**Protein content of procyclic Trypanosoma brucei 29-13 cells grown with 0.4 mM branched-chain amino acids [1-333 of 4002]**

Procyclic (insect-stage) Trypanosoma brucei of strain 29-13 were grown in the defined medium SDM-80 with SILAC-labelled arginine and lysine and 0.4 mM of the branched-chain amino acids leucine, isoleucine and valine. This concentration was the reference condition in a study of AAT10.2, the parasite's main branched-chain amino acid transporter, whose abundance falls as these amino acids become more plentiful. After 24 h at this concentration the cells were lysed and digested. Peptides that did not bind during phosphopeptide enrichment were measured as the whole-cell proteome.

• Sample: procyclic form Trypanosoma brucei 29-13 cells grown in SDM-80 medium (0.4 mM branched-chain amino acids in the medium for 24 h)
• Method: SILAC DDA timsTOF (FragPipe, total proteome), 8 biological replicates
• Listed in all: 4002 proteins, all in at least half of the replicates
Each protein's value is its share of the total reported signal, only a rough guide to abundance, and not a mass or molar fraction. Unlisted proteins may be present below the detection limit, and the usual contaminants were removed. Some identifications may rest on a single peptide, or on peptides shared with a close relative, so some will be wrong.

| rank | gene | description | share (ppm) |
| --- | --- | --- | --- |
| 1 | TB927.1.2340 | Tubulin alpha chain | 26000 |
| 2 | Tb11.v5.0469 |  | 22000 |
| 3 | Tb11.v5.1046 |  | 20000 |
| 4 | Tb927.10.4560 |  | 19000 |
| 5 | Tb927.10.10980 |  | 13000 |
| 6 | Tb927.10.6400 |  | 12000 |
| 7 | Tb927.6.3740 |  | 9800 |
| 8 | Tb11.v5.1035 |  | 8700 |
| 9 | Tb11.v5.1055 |  | 7200 |
| 10 | Tb11.v5.0538 |  | 7200 |
| 11 | Tb927.6.4280 |  | 7200 |
| 12 | Tb11.v5.0650 |  | 7100 |
| 13 | Tb927.9.13785 |  | 6000 |
| 14 | Tb927.10.7410 | succinyl-CoA ligase | 5300 |
| 15 | Tb927.3.1380 |  | 5200 |
| 16 | Tb927.9.12550 |  | 5000 |
| 17 | Tb927.3.5050 |  | 4800 |
| 18 | Tb927.10.8940 |  | 4700 |
| 19 | Tb927.2.4210 | Phosphoenolpyruvate carboxykinase | 4500 |
| 20 | Tb11.v5.0531 |  | 4500 |
| 21 | Tb927.11.9590 |  | 4400 |
| 22 | Tb927.11.5520 |  | 4400 |
| 23 | Tb927.11.880 |  | 4100 |
| 24 | Tb927.11.1900 |  | 4000 |
| 25 | Tb927.11.6280 |  | 3900 |
| 26 | Tb927.10.14820 |  | 3900 |
| 27 | Tb927.10.3210 |  | 3800 |
| 28 | Tb927.10.12710 |  | 3500 |
| 29 | Tb927.10.13500 |  | 3500 |
| 30 | Tb11.v5.1059 |  | 3400 |
| 31 | Tb927.11.1450 |  | 3400 |
| 32 | Tb927.8.3150 |  | 3300 |
| 33 | Tb927.11.16760 |  | 3300 |
| 34 | Tb927.10.10445 |  | 3200 |
| 35 | Tb927.9.5900 |  | 3200 |
| 36 | Tb927.9.5770 |  | 3200 |
| 37 | Tb927.9.11270 |  | 3200 |
| 38 | Tb927.11.9980 |  | 3100 |
| 39 | Tb927.4.3590 |  | 3000 |
| 40 | Tb927.3.2230 |  | 3000 |
| 41 | Tb927.10.1060 |  | 3000 |
| 42 | Tb927.9.10770 |  | 3000 |
| 43 | Tb927.9.6290 |  | 3000 |
| 44 | Tb927.11.11360 |  | 2900 |
| 45 | Tb927.7.2820 |  | 2800 |
| 46 | Tb927.10.14140 |  | 2800 |
| 47 | Tb927.3.4500 |  | 2800 |
| 48 | Tb927.11.3240 |  | 2700 |
| 49 | Tb927.10.2020 |  | 2700 |
| 50 | Tb927.5.3800 |  | 2500 |
| 51 | Tb927.11.17000 |  | 2500 |
| 52 | Tb927.9.8070 |  | 2500 |
| 53 | Tb927.10.14000 |  | 2500 |
| 54 | Tb927.11.2050 |  | 2400 |
| 55 | Tb927.10.11390 |  | 2400 |
| 56 | Tb927.7.3550 |  | 2400 |
| 57 | Tb927.8.3530 | glycerol-3-phosphate dehydrogenase | 2400 |
| 58 | Tb927.11.3570 |  | 2400 |
| 59 | Tb927.11.740 |  | 2400 |
| 60 | Tb927.11.6300 |  | 2300 |
| 61 | Tb927.9.12320 |  | 2300 |
| 62 | Tb927.9.4680 |  | 2300 |
| 63 | Tb927.11.16280 |  | 2300 |
| 64 | Tb927.10.8190 |  | 2300 |
| 65 | Tb927.11.2650 |  | 2300 |
| 66 | Tb927.10.8430 |  | 2300 |
| 67 | Tb927.10.2560 |  | 2300 |
| 68 | Tb927.9.12510 |  | 2300 |
| 69 | Tb927.9.2470 |  | 2300 |
| 70 | Tb927.10.12500 |  | 2300 |
| 71 | Tb927.11.16730 |  | 2300 |
| 72 | Tb927.4.1790 |  | 2300 |
| 73 | Tb10.v4.0053 | Microtubule-associated protein | 2200 |
| 74 | Tb927.5.4170 |  | 2200 |
| 75 | Tb927.11.13190 |  | 2200 |
| 76 | Tb927.3.3310 |  | 2100 |
| 77 | Tb927.10.15410 |  | 2100 |
| 78 | Tb927.11.4700 |  | 2100 |
| 79 | Tb927.3.3760 |  | 2000 |
| 80 | Tb927.11.2610 |  | 2000 |
| 81 | Tb11.v5.0501 |  | 2000 |
| 82 | Tb927.10.1100 |  | 2000 |
| 83 | Tb927.9.15110 |  | 1900 |
| 84 | Tb927.10.9880 |  | 1900 |
| 85 | Tb927.7.7420 |  | 1900 |
| 86 | Tb927.11.15370 |  | 1900 |
| 87 | Tb927.11.2410 |  | 1900 |
| 88 | Tb927.11.6590 |  | 1900 |
| 89 | Tb927.10.1510 |  | 1900 |
| 90 | Tb927.11.2500 |  | 1900 |
| 91 | Tb927.11.14250 |  | 1900 |
| 92 | Tb927.11.3250 |  | 1800 |
| 93 | Tb927.7.3330 |  | 1800 |
| 94 | Tb927.10.12260 |  | 1800 |
| 95 | Tb927.7.1320 |  | 1800 |
| 96 | Tb927.10.11540 |  | 1800 |
| 97 | Tb927.11.16130 |  | 1800 |
| 98 | Tb11.v5.0243 |  | 1800 |
| 99 | Tb927.3.2600 |  | 1700 |
| 100 | Tb927.9.10230 |  | 1700 |
| 101 | Tb927.8.6060 |  | 1700 |
| 102 | Tb927.7.190 |  | 1700 |
| 103 | Tb927.3.3270 |  | 1700 |
| 104 | Tb927.4.1300 |  | 1700 |
| 105 | Tb927.6.2790 |  | 1700 |
| 106 | Tb927.11.5440 |  | 1700 |
| 107 | Tb927.11.7460 |  | 1700 |
| 108 | Tb927.9.10100 |  | 1600 |
| 109 | Tb927.6.4840 |  | 1600 |
| 110 | Tb927.11.1990 |  | 1600 |
| 111 | Tb927.10.6050 |  | 1600 |
| 112 | Tb927.7.5170 |  | 1600 |
| 113 | Tb927.10.14600 |  | 1600 |
| 114 | Tb927.11.11680 |  | 1600 |
| 115 | Tb927.8.6110 |  | 1600 |
| 116 | Tb927.10.15760 |  | 1600 |
| 117 | Tb927.4.4380 |  | 1500 |
| 118 | Tb927.7.710 |  | 1500 |
| 119 | Tb927.7.6090 |  | 1500 |
| 120 | Tb927.11.1090 |  | 1400 |
| 121 | Tb927.3.930 |  | 1400 |
| 122 | Tb927.8.1990 |  | 1400 |
| 123 | Tb927.7.1730 |  | 1400 |
| 124 | Tb927.11.1020 |  | 1400 |
| 125 | Tb927.5.2930 |  | 1400 |
| 126 | Tb927.6.4480 |  | 1400 |
| 127 | Tb11.1380 | Uncharacterized protein | 1400 |
| 128 | Tb927.9.1520 |  | 1400 |
| 129 | Tb927.9.12650 |  | 1400 |
| 130 | Tb927.11.1980 |  | 1400 |
| 131 | Tb927.9.7590 |  | 1400 |
| 132 | Tb927.8.1330 |  | 1400 |
| 133 | Tb927.10.5770 |  | 1400 |
| 134 | Tb927.2.100 |  | 1300 |
| 135 | Tb927.7.2980 |  | 1300 |
| 136 | Tb927.10.12890 |  | 1300 |
| 137 | Tb927.11.11820 |  | 1300 |
| 138 | Tb927.10.9190 |  | 1300 |
| 139 | Tb927.5.930 |  | 1300 |
| 140 | Tb927.8.7100 |  | 1300 |
| 141 | Tb927.7.1040 |  | 1300 |
| 142 | Tb927.8.6170 |  | 1300 |
| 143 | Tb927.11.13180 |  | 1300 |
| 144 | Tb11.v5.0270 |  | 1300 |
| 145 | Tb11.0290 |  | 1300 |
| 146 | Tb927.10.14550 |  | 1300 |
| 147 | Tb927.6.5120 |  | 1300 |
| 148 | Tb927.8.2030 |  | 1300 |
| 149 | Tb927.8.7410 |  | 1200 |
| 150 | Tb927.5.1090 |  | 1200 |
| 151 | Tb927.10.5810 |  | 1200 |
| 152 | Tb927.2.4370 |  | 1200 |
| 153 | Tb927.11.13500 |  | 1200 |
| 154 | Tb927.4.1270 |  | 1200 |
| 155 | Tb927.8.4500 |  | 1200 |
| 156 | Tb11.v5.0713 |  | 1200 |
| 157 | Tb927.9.11380 |  | 1200 |
| 158 | Tb927.3.4760 |  | 1200 |
| 159 | Tb927.9.8850 |  | 1200 |
| 160 | Tb927.10.16120 |  | 1200 |
| 161 | Tb927.10.7330 |  | 1200 |
| 162 | Tb927.10.1450 |  | 1200 |
| 163 | Tb927.10.560 |  | 1200 |
| 164 | Tb927.10.7570 |  | 1200 |
| 165 | Tb927.6.720 |  | 1200 |
| 166 | Tb927.6.5070 |  | 1200 |
| 167 | Tb927.11.9530 |  | 1200 |
| 168 | Tb927.9.15360 |  | 1100 |
| 169 | Tb927.10.1590 |  | 1100 |
| 170 | Tb927.9.3990 |  | 1100 |
| 171 | Tb927.2.2510 |  | 1100 |
| 172 | Tb927.4.2070 |  | 1100 |
| 173 | Tb927.5.2940 |  | 1100 |
| 174 | Tb927.11.8970 |  | 1100 |
| 175 | Tb927.3.5180 |  | 1100 |
| 176 | Tb927.6.2170 |  | 1100 |
| 177 | Tb927.11.14000 |  | 1100 |
| 178 | Tb927.3.1790 |  | 1100 |
| 179 | Tb927.9.5690 |  | 1100 |
| 180 | Tb927.4.2740 |  | 1100 |
| 181 | Tb927.8.2540 |  | 1100 |
| 182 | Tb927.11.6870 |  | 1100 |
| 183 | Tb927.3.2900 |  | 1100 |
| 184 | Tb927.10.8020 |  | 1100 |
| 185 | Tb927.9.4210 |  | 1100 |
| 186 | Tb927.6.2740 |  | 1100 |
| 187 | Tb927.8.3750 |  | 1100 |
| 188 | TB927.1.2100 | Calpain-like cysteine peptidase, putative cysteine peptidase, Clan CA, family C2, putative | 1100 |
| 189 | Tb927.4.3950 |  | 1100 |
| 190 | MKT1 | Post-transcriptional regulator MKT1 | 1100 |
| 191 | Tb927.10.11970 |  | 1100 |
| 192 | Tb05.5K5.70 |  | 1000 |
| 193 | Tb927.5.2570 |  | 1000 |
| 194 | Tb927.11.9860 |  | 1000 |
| 195 | Tb927.1.710 |  | 1000 |
| 196 | Tb927.3.3900 |  | 1000 |
| 197 | Tb927.8.6750 |  | 1000 |
| 198 | Tb927.10.5610 |  | 1000 |
| 199 | Tb927.10.11300 |  | 1000 |
| 200 | Tb927.7.2340 |  | 1000 |
| 201 | Tb927.5.1060 |  | 1000 |
| 202 | Tb927.2.3030 |  | 1000 |
| 203 | Tb927.10.8030 |  | 1000 |
| 204 | Tb927.10.3990 |  | 1000 |
| 205 | Tb927.4.2040 |  | 1000 |
| 206 | Tb927.11.8200 |  | 1000 |
| 207 | Tb927.8.6660 |  | 1000 |
| 208 | Tb927.9.5730 |  | 1000 |
| 209 | Tb927.8.760 |  | 1000 |
| 210 | Tb927.6.950 |  | 980 |
| 211 | Tb927.11.11460 |  | 980 |
| 212 | Tb927.3.1010 |  | 980 |
| 213 | Tb927.11.6160 |  | 970 |
| 214 | Tb927.11.3730 |  | 970 |
| 215 | Tb927.11.5450 |  | 970 |
| 216 | Tb927.9.9290 |  | 960 |
| 217 | Tb927.9.8100 |  | 960 |
| 218 | Tb927.10.9570 |  | 960 |
| 219 | Tb927.3.3130 |  | 960 |
| 220 | Tb11.02.5400 | Cystathionine beta-synthase, putative | 960 |
| 221 | Tb927.10.2240 |  | 960 |
| 222 | Tb927.6.4590 |  | 950 |
| 223 | Tb927.10.13360 |  | 950 |
| 224 | Tb927.10.2370 |  | 940 |
| 225 | Tb11.v5.0414 |  | 940 |
| 226 | Tb927.11.12850 |  | 940 |
| 227 | Tb927.10.8270 |  | 940 |
| 228 | Tb927.11.2300 |  | 930 |
| 229 | Tb927.6.4370 |  | 920 |
| 230 | Tb927.11.6460 |  | 920 |
| 231 | Tb927.9.5320 |  | 920 |
| 232 | Tb11.0880 | 60S ribosomal protein L21E, putative | 920 |
| 233 | Tb927.7.3500 |  | 920 |
| 234 | Tb927.9.11600 |  | 910 |
| 235 | Tb927.8.6180 |  | 910 |
| 236 | Tb927.11.9640 |  | 900 |
| 237 | Tb927.8.2630 |  | 900 |
| 238 | Tb927.4.2310 |  | 900 |
| 239 | Tb927.9.5150 |  | 890 |
| 240 | Tb927.11.6440 |  | 890 |
| 241 | Tb927.4.2180 |  | 880 |
| 242 | Tb927.1.4100 |  | 880 |
| 243 | Tb927.8.6030 |  | 880 |
| 244 | Tb11.v5.0435 |  | 870 |
| 245 | Tb927.11.13250 |  | 860 |
| 246 | Tb927.7.1110 |  | 850 |
| 247 | Tb927.11.7170 |  | 850 |
| 248 | Tb11.v5.0199 |  | 840 |
| 249 | Tb927.11.7675 |  | 840 |
| 250 | Tb927.9.10310 |  | 840 |
| 251 | Tb927.11.4450 |  | 840 |
| 252 | Tb927.11.12150 |  | 840 |
| 253 | Tb927.7.2640 |  | 830 |
| 254 | Tb927.11.9910 |  | 830 |
| 255 | Tb927.11.3980 |  | 830 |
| 256 | Tb927.4.2000 |  | 830 |
| 257 | Tb927.9.15460 |  | 830 |
| 258 | Tb927.10.9430 |  | 830 |
| 259 | Tb927.6.700 |  | 830 |
| 260 | Tb927.2.470 |  | 810 |
| 261 | Tb927.10.1550 |  | 810 |
| 262 | Tb927.11.10150 |  | 810 |
| 263 | Tb927.10.12700 |  | 800 |
| 264 | Tb927.9.4190 |  | 800 |
| 265 | Tb927.10.7930 |  | 800 |
| 266 | Tb927.4.3550 |  | 790 |
| 267 | Tb927.11.7380 |  | 790 |
| 268 | Tb927.3.3580 |  | 790 |
| 269 | Tb927.10.520 |  | 780 |
| 270 | Tb927.1.2430 |  | 780 |
| 271 | Tb927.10.2530 |  | 770 |
| 272 | Tb927.6.1880 |  | 770 |
| 273 | Tb927.11.760 |  | 770 |
| 274 | Tb927.11.6140 |  | 770 |
| 275 | Tb927.10.5670 |  | 770 |
| 276 | Tb927.3.1680 |  | 770 |
| 277 | FAZ1 | Flagellar attachment zone protein 1 | 770 |
| 278 | Tb927.2.4710 |  | 760 |
| 279 | Tb11.v5.0516 |  | 760 |
| 280 | Tb927.2.450 |  | 760 |
| 281 | Tb927.3.3490 |  | 760 |
| 282 | Tb927.7.7460 |  | 750 |
| 283 | Tb927.4.560 | Cytoplasmic dynein 2 heavy chain 1 | 750 |
| 284 | Tb927.8.5600 |  | 750 |
| 285 | Tb927.2.5160 |  | 750 |
| 286 | Tb927.11.11010 |  | 750 |
| 287 | Tb927.10.1390 |  | 750 |
| 288 | Tb927.10.180 |  | 740 |
| 289 | Tb927.3.4750 |  | 740 |
| 290 | Tb927.7.4390 |  | 740 |
| 291 | Tb927.10.10850 |  | 740 |
| 292 | Tb927.9.13380 |  | 740 |
| 293 | Tb927.10.7500 |  | 730 |
| 294 | Tb927.11.10760 |  | 730 |
| 295 | Tb927.8.2640 |  | 730 |
| 296 | Tb927.11.11590 |  | 730 |
| 297 | Tb927.7.4970 |  | 730 |
| 298 | Tb927.2.5980 |  | 720 |
| 299 | Tb927.11.2690 |  | 720 |
| 300 | Tb927.4.1540 |  | 720 |
| 301 | Tb927.10.15180 |  | 720 |
| 302 | Tb927.9.11470 |  | 710 |
| 303 | Tb927.5.3350 |  | 710 |
| 304 | Tb11.v5.0684 |  | 710 |
| 305 | Tb927.11.6250 |  | 710 |
| 306 | Tb927.2.4230 |  | 710 |
| 307 | Tb927.9.9060 |  | 710 |
| 308 | Tb927.11.6180 |  | 710 |
| 309 | Tb927.11.3230 |  | 710 |
| 310 | Tb927.5.3810 |  | 700 |
| 311 | Tb927.11.7060 |  | 700 |
| 312 | Tb927.6.2640 |  | 700 |
| 313 | Tb927.9.3170 |  | 700 |
| 314 | Tb927.6.4440 |  | 700 |
| 315 | Tb927.10.3080 |  | 700 |
| 316 | Tb927.9.8740 |  | 690 |
| 317 | Tb927.11.16480 |  | 680 |
| 318 | Tb927.11.4460 |  | 680 |
| 319 | Tb927.11.2360 |  | 670 |
| 320 | Tb927.6.4990 |  | 670 |
| 321 | Tb927.10.2840 |  | 670 |
| 322 | Tb927.7.2100 | GMP synthase | 660 |
| 323 | Tb927.11.3490 |  | 660 |
| 324 | Tb927.9.9660 |  | 650 |
| 325 | Tb927.10.2970 |  | 650 |
| 326 | HslU1 | ATP-dependent protease ATPase subunit HslU1 | 650 |
| 327 | Tb927.2.400 |  | 650 |
| 328 | Tb927.3.5520 |  | 640 |
| 329 | Tb927.11.13280 |  | 640 |
| 330 | Tb927.2.5060 |  | 640 |
| 331 | Tb927.5.1000 |  | 640 |
| 332 | Tb927.10.3260 |  | 640 |
| 333 | Tb927.10.1500 |  | 630 |

Alpha tubulin, the main component of the trypanosome's subpellicular microtubules and flagellar axoneme, ranks first. Succinyl-CoA ligase and phosphoenolpyruvate carboxykinase also rank high, which fits the active mitochondrial and glycosomal metabolism of the procyclic stage. Values are each protein's share of the total measured intensity, not absolute amounts. Many entries carry only a gene identifier, and phosphorylated peptides were largely removed before this measurement.